Title: Homo sapiens PRKRA – Interferon-inducible double-stranded RNA-dependent protein kinase activator A (entries 1 to 226 of 907)

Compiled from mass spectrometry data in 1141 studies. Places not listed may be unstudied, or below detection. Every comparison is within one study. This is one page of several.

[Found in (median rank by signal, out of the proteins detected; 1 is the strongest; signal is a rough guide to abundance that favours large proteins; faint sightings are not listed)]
differentiated neurons; rank 330 of 3200 (1 study)
synovial membrane; rank 570 of 7000 (1 study)
neurons; rank 560 of 5800 (1 study)
induced neurons; rank 650 of 5900 (5 studies, 300 to 1600)
iPSC-derived dopaminergic neurons; rank 900 of 8800 (1 study)
double-positive cells; rank 780 of 5800 (1 study)
telencephalic organoids; rank 820 of 5900 (1 study)
perirhinal cortex; rank 760 of 4900 (1 study)
COR-L24 cells; rank 1000 of 8500 (1 study)
TT cells; rank 1000 of 8100 (1 study)
medulloblastoma; rank 980 of 7700 (2 studies, 910 to 1000)
articular chondrocytes; rank 950 of 7200 (1 study)
dentate gyrus; rank 780 of 4900 (1 study)
hippocampal graft (Homo sapiens with Mus musculus); rank 980 of 7600 (1 study)
diffuse intrinsic pontine glioma cells; rank 580 of 2600 (1 study)
HEK293T cells (Homo sapiens with Severe acute respiratory syndrome coronavirus 2); rank 830 of 5200 (1 study)
medulloblastoma tumor; rank 1100 of 8300 (1 study)
iPSC-derived neurons; rank 1000 of 6800 (6 studies, 470 to 1400)
entorhinal cortex; rank 850 of 4800 (1 study)
VL-17A cells; rank 970 of 6100 (1 study)
craniopharyngioma; rank 750 of 3600 (1 study)
cultured adipocytes; rank 990 of 6000 (1 study)
iPSC-derived cardiac cells; rank 1100 of 6800 (1 study)
prostate cancer organoids; rank 1100 of 7100 (1 study)
mesangial cells; rank 1100 of 6800 (1 study)
cortical organoids; rank 960 of 4900 (4 studies, 550 to 1100)
hESC-derived organoids; rank 1200 of 7200 (1 study)
SK-MEL-239 cells; rank 950 of 4700 (1 study)
pluripotent stem cell-derived neurons; rank 900 of 4100 (1 study)
D283 Med cells; rank 1400 of 9600 (1 study)
RD cells (Homo sapiens with Enterovirus A71); rank 740 of 2600 (1 study)
HLE-B3 cells; rank 1000 of 4600 (1 study)
mobilized peripheral blood CD34+ cells; rank 1300 of 8300 (1 study)
mammary xenograft tumor (Homo sapiens with Mus musculus); rank 1300 of 8100 (1 study)
embryoid bodies; rank 1300 of 7200 (1 study)
retina; rank 970 of 4100 (2 studies, 850 to 1100)
prefrontal cortex; rank 1400 of 8500 (1 study)
CA1 region of hippocampus; rank 1100 of 5300 (1 study)
premotor cortex; rank 930 of 3700 (1 study)
neural progenitor cells; rank 1200 of 6500 (4 studies, 1100 to 1400)
DKFZ-BT66 cells; rank 1200 of 5700 (1 study)
iPSC-derived midbrain dopaminergic neurons; rank 1300 of 6800 (2 studies, 930 to 1600)
HMy2.C1R cells; rank 1400 of 7700 (1 study)
organotypic epidermis; rank 1300 of 6700 (1 study)
bone marrow-derived mesenchymal stromal cells; rank 410 of 650 (1 study)
H4 cells; rank 1100 of 5100 (1 study)
LS180 cells; rank 1700 of 11000 (1 study)
ovarian tumor; rank 1400 of 7300 (3 studies, 1300 to 2400)
iPSC-derived retinal pigment epithelium; rank 1400 of 7600 (1 study)
myoblasts; rank 930 of 3400 (1 study)
LGG275 astrocytoma cells; rank 1200 of 5300 (1 study)
colorectal cancer organoids; rank 1300 of 6300 (2 studies, 670 to 1900)
1321N1 cells; rank 1700 of 11000 (1 study)
SK-OV-3 cells; rank 1000 of 3900 (5 studies, 540 to 1500)
skin tumor; rank 1300 of 6500 (1 study)
SCaBER cells; rank 1200 of 5400 (1 study)
midbrain organoids; rank 1100 of 4400 (2 studies, 1000 to 1200)
ACH-3P cells; rank 840 of 2600 (1 study)
cartilage chondrocytes; rank 920 of 3100 (1 study)
SNU-423 cells; rank 1400 of 6600 (1 study)
iPSC-derived cortical neurons; rank 1200 of 5500 (2 studies, 1100 to 1400)
Purkinje cells; rank 970 of 3400 (1 study)
SK-N-BE(2) cells; rank 1400 of 6600 (2 studies, 1100 to 1600)
RCC4 cells; rank 1300 of 6300 (1 study)
KM12 cells; rank 1300 of 5500 (2 studies, 1200 to 1300)
synovial fibroblasts; rank 1300 of 6000 (1 study)
neuroepithelial stem cells; rank 960 of 3200 (1 study)
sperm; rank 1100 of 4000 (7 studies, 390 to 2500)
soleus muscle; rank 1200 of 4700 (2 studies, 840 to 1500)
neural stem cell spheroids; rank 880 of 2600 (1 study)
NB1 cells; rank 1600 of 8300 (2 studies, 1500 to 1700)
Ishikawa cells; rank 1300 of 5400 (2 studies, 1200 to 1400)
myotubes; rank 1100 of 3700 (2 studies, 970 to 1100)
LOUCY cells; rank 1100 of 3600 (1 study)
iPSC-derived neuronal cells; rank 1500 of 7600 (1 study)
iPSC-derived podocytes; rank 1000 of 3400 (1 study)
iris; rank 920 of 2800 (1 study)
NT2-D1 cells; rank 1200 of 4800 (1 study)
motor cortex; rank 980 of 3000 (1 study)
SH-SY5Y cells; rank 1500 of 7100 (15 studies, middle half 1400 to 2000)
cortical neurons; rank 840 of 2200 (1 study)
BxPC-3 cells; rank 1000 of 3400 (2 studies)
pancreas; rank 1200 of 4500 (5 studies, 1100 to 4000)
BJ fibroblasts; rank 900 of 2500 (1 study)
lung microvascular endothelial cells; rank 1200 of 4600 (1 study)
OPM-2 cells; rank 1600 of 8100 (1 study)
myoblasts (Homo sapiens with Zika virus); rank 1000 of 3300 (1 study)
HMC3 cells; rank 1700 of 8100 (2 studies, 1500 to 1800)
SW480 cells; rank 1500 of 6700 (8 studies, middle half 1000 to 2400)
nasal mucosa; rank 1200 of 4000 (1 study)
SU-DIPGXIII cells; rank 940 of 2600 (1 study)
iPSC-derived neural cells; rank 1700 of 8300 (1 study)
lentoid bodies; rank 1700 of 8700 (1 study)
Hep3B2.1-7 cells; rank 1500 of 6600 (1 study)
mesenchymal stem cells; rank 1300 of 4800 (4 studies, 940 to 1700)
bone marrow mesenchymal stromal cells; rank 1300 of 4800 (2 studies, 880 to 1700)
exocrine pancreas parenchyma; rank 1400 of 5900 (1 study)
stem cell-derived islets; rank 1300 of 4700 (1 study)
DLD-1 cells; rank 1200 of 3800 (9 studies, middle half 1100 to 1600)
hippocampus; rank 1200 of 4200 (3 studies, 1200 to 1400)
ABC-1 cells; rank 1100 of 3300 (1 study)
cerebral organoids; rank 1400 of 5700 (8 studies, middle half 1200 to 2100)
PNT1A cells; rank 1400 of 5300 (1 study)
skeletal muscle fibers; rank 1000 of 2800 (2 studies, 870 to 1200)
brown adipocytes; rank 1100 of 3100 (1 study)
granulosa cells; rank 1200 of 4000 (4 studies, 970 to 1300)
pancreatic cancer cells; rank 1600 of 7000 (2 studies, 920 to 2300)
BT40 cells; rank 1300 of 4600 (1 study)
PeTa cells; rank 1200 of 3700 (1 study)
glioblastoma tumor; rank 1100 of 3100 (1 study)
naive T cells; rank 1400 of 5400 (1 study)
Merkel cell carcinoma xenograft tumor (Homo sapiens with Mus musculus); rank 2000 of 11000 (1 study)
neuroblastoma cells; rank 1000 of 2700 (2 studies, 640 to 1400)
dental pulp stem cells; rank 1300 of 4400 (1 study)
ReN-derived astrocytes; rank 950 of 2300 (1 study)
memory T cells; rank 1500 of 5500 (1 study)
RS4;11 cells; rank 1500 of 5800 (1 study)
brainstem organoids; rank 1100 of 3000 (1 study)
leukemic stem/progenitor cells; rank 1800 of 7800 (1 study)
Ewing sarcoma cells; rank 1700 of 7300 (1 study)
neural stem cells; rank 1800 of 8400 (2 studies, 1400 to 2300)
LP-1 cells; rank 1800 of 8100 (1 study)
cerebral cortex; rank 1500 of 5500 (5 studies, 900 to 1600)
skin organoid epidermis; rank 1700 of 7100 (1 study)
EOL-1 cells; rank 1500 of 5900 (1 study)
hTERT RPE-1 cells; rank 1700 of 7100 (3 studies, 1600 to 3100)
MO3.13 cells; rank 1000 of 2600 (2 studies, 830 to 1200)
glioma stem cells; rank 1700 of 7000 (3 studies, 1100 to 2100)
paraganglioma; rank 1200 of 3500 (1 study)
SK-MEL-2 cells; rank 1600 of 6600 (1 study)
ovarian clear cell carcinoma cells; rank 1600 of 6100 (1 study)
cancer-associated fibroblasts; rank 1700 of 6700 (2 studies, 1400 to 1900)
enteroids; rank 1600 of 6300 (1 study)
WaGa cells (Homo sapiens with Merkel cell polyomavirus); rank 1300 of 4200 (1 study)
THP-1 macrophages (Homo sapiens with Vaccinia virus); rank 1700 of 7200 (1 study)
osteoblasts; rank 1700 of 7100 (1 study)
cancer cell lines; rank 1700 of 6900 (2 studies, 1600 to 1800)
pancreatic β-like cell spheroids; rank 1000 of 2400 (1 study)
kidney organoids; rank 1300 of 3800 (2 studies, 1100 to 1500)
PEER cells; rank 1200 of 3400 (1 study)
urothelial tumoroids; rank 1300 of 3800 (1 study)
MAST109 cells; rank 1900 of 8700 (1 study)
U-87 MG cells; rank 1500 of 5200 (4 studies, 1100 to 3200)
Huh7 cells (Homo sapiens with MERS coronavirus); rank 1700 of 6900 (1 study)
low-grade serous ovarian carcinoma cell lines; rank 1600 of 5500 (1 study)
tumor pericytes; rank 1600 of 5600 (1 study)
tonsil; rank 1500 of 5000 (1 study)
HepG2 cells; rank 1600 of 5800 (21 studies, middle half 1300 to 2200)
tumor; rank 1700 of 6200 (1 study)
oral squamous cell carcinoma; rank 1400 of 4600 (1 study)
iPS cells; rank 1300 of 3800 (4 studies, 1000 to 2000)
SK-N-BE(2) cells (Homo sapiens with Human alphaherpesvirus 3); rank 1600 of 5600 (1 study)
NCI-H660 cells; rank 2100 of 9500 (1 study)
SW1990 cells; rank 1800 of 7000 (1 study)
SU.86.86 cells; rank 1900 of 7900 (1 study)
LS1034 cells; rank 1900 of 7900 (1 study)
KM12C cells; rank 1800 of 6800 (1 study)
NBL-S cells; rank 1300 of 3900 (1 study)
A549-hACE2 cells; rank 1800 of 6700 (1 study)
AC16 cells (Homo sapiens with Severe acute respiratory syndrome coronavirus 2); rank 1400 of 4400 (1 study)
DKFZ-BT40 cells; rank 1600 of 5600 (1 study)
SK-MEL-28 cells; rank 1800 of 7000 (2 studies, 1500 to 2100)
Huh7 cells (Homo sapiens with Severe acute respiratory syndrome coronavirus 2); rank 1700 of 5900 (2 studies, 900 to 2400)
2-cell embryo; rank 1700 of 6100 (1 study)
WM239A cells; rank 1900 of 7200 (1 study)
A549-hACE2 cells (Homo sapiens with Severe acute respiratory syndrome coronavirus 2); rank 1800 of 6700 (1 study)
SK-N-SH cells (Homo sapiens with Severe acute respiratory syndrome coronavirus 2); rank 1500 of 4600 (1 study)
AsPC-1 cells; rank 1400 of 4000 (3 studies, 1300 to 3100)
iPSC-derived midbrain progenitor cells; rank 1800 of 6700 (1 study)
brain; rank 1500 of 4700 (5 studies, 1100 to 1900)
urothelial tumor cells; rank 1300 of 3700 (1 study)
Jurkat cells; rank 1700 of 6200 (17 studies, middle half 1500 to 2000)
type 2 skeletal muscle fibers; rank 970 of 1900 (1 study)
cortical plate; rank 1100 of 2600 (1 study)
substantia nigra; rank 1600 of 5000 (2 studies, 940 to 2200)
C3A cells; rank 1300 of 3400 (1 study)
iPSC-derived cardiomyocytes; rank 1500 of 4600 (8 studies, middle half 1400 to 2000)
brain organoids (Homo sapiens with Oropouche virus); rank 1600 of 5200 (1 study)
Capan-2 cells; rank 1600 of 4900 (1 study)
induced pluripotent stem cells; rank 1900 of 7200 (17 studies, middle half 1500 to 2000)
BT-474 cells; rank 1700 of 5800 (4 studies, 1300 to 2500)
BeWo b30 cells; rank 1400 of 4000 (1 study)
testis; rank 1400 of 3900 (2 studies, 1100 to 1700)
CD34+ hematopoietic stem/progenitor cells; rank 1900 of 7000 (1 study)
KG-1a cells; rank 1800 of 6000 (1 study)
osteosarcoma cells; rank 1900 of 7100 (1 study)
SK-N-SH cells (Homo sapiens with Japanese encephalitis virus); rank 1300 of 3200 (1 study)
MRC-5 cells; rank 1600 of 4700 (2 studies, 1300 to 1800)
intestinal epithelial cell monolayers; rank 1700 of 5500 (1 study)
Calu-3 cells (Homo sapiens with Severe acute respiratory syndrome coronavirus 2); rank 2000 of 7400 (4 studies, 1500 to 2200)
astrocytes; rank 1400 of 4000 (3 studies, 1100 to 2000)
heart left ventricle; rank 1700 of 5500 (3 studies, 1600 to 2000)
iPSC-derived astrocytes (Homo sapiens with JC polyomavirus); rank 2000 of 7600 (1 study)
iPSC-derived myoblasts; rank 1700 of 5700 (1 study)
bone marrow mesenchymal stem cells; rank 1700 of 5500 (2 studies, 1500 to 1900)
KM12SM cells; rank 1900 of 6700 (1 study)
CCRF-CEM cells; rank 1400 of 3600 (1 study)
frontal cortex; rank 1500 of 3900 (4 studies, 1100 to 2200)
infrarenal aorta; rank 1100 of 2300 (1 study)
astrocytes (Homo sapiens with Human immunodeficiency virus 1 with Severe acute respiratory syndrome coronavirus 2); rank 1700 of 5600 (1 study)
decidua; rank 1000 of 1900 (1 study)
luminal progenitor cells; rank 1800 of 5800 (1 study)
lymphoma cell lines; rank 2200 of 9100 (1 study)
NCI-H2030 cells; rank 1800 of 5600 (2 studies, 1600 to 1900)
adrenal medulla; rank 1200 of 2400 (1 study)
HepAD38 cells; rank 1600 of 4400 (1 study)
astrocytes (Homo sapiens with Severe acute respiratory syndrome coronavirus 2); rank 1800 of 5600 (1 study)
SK-HEP-1 cells; rank 1400 of 3600 (1 study)
MRC-5 cells (Homo sapiens with Simian adenovirus Y25 with Severe acute respiratory syndrome coronavirus 2); rank 1800 of 5900 (1 study)
occipital cortex; rank 1500 of 3800 (1 study)
BT-549 cells; rank 2000 of 7000 (3 studies, 1800 to 3000)
lung adenocarcinoma cells; rank 2000 of 7100 (2 studies, 1600 to 2400)
meibomian gland carcinoma cells; rank 1500 of 3800 (1 study)
high-grade glioma; rank 1600 of 4600 (1 study)
RD cells; rank 2100 of 7700 (2 studies, 1800 to 2400)
GAMG cells; rank 2000 of 7000 (2 studies, 1700 to 2300)
endometrium; rank 1500 of 4000 (1 study)
frontal lobe; rank 1300 of 3000 (1 study)
valve interstitial cells; rank 2100 of 7600 (1 study)
hCMEC/D3 cells; rank 1800 of 5500 (2 studies, 1100 to 2500)
OV231 cells; rank 2100 of 7200 (1 study)
cervical squamous cell carcinoma cells; rank 1900 of 6300 (1 study)
451Lu cells; rank 1500 of 4000 (1 study)
peripheral blood leukocytes; rank 1500 of 4100 (1 study)
RC-K8 cells; rank 2200 of 7800 (1 study)
bile duct; rank 1700 of 4600 (1 study)